## protein disulfide-isomerase (LOC107912624) in Gossypium hirsutum [A0A1U8K1L9]

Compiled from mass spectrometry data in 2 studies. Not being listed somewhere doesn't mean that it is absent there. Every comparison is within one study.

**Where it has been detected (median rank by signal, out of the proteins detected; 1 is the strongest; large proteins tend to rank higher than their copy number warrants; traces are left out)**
* pollen, uninucleate microspore stage | rank 510 of 4400 (1 study)
* mature pollen | rank 520 of 4400 (1 study)
* pollen, tetrad stage | rank 710 of 4400 (1 study)
* pollen | rank 350 of 810 (1 study)
* pollen, binucleate microspore stage | rank 960 of 4500 (1 study)
* anther | rank 1500 of 3100 (1 study)